V-type proton ATPase subunit H (I79_013987), Cricetulus griseus

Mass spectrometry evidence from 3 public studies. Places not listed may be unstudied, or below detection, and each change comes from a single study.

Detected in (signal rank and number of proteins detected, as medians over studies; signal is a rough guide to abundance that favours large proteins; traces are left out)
* CHO-K1 cells [rank 2100 of 5000 (2 studies, 1600 to 2600)]
* CHO-K1GS cells [rank 2900 of 4700 (1 study)]

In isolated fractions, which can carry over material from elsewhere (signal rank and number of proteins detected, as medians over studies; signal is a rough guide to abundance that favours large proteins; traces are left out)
* CHO cells, subcellular fractions pooled [rank 1400 of 4600 (1 study)]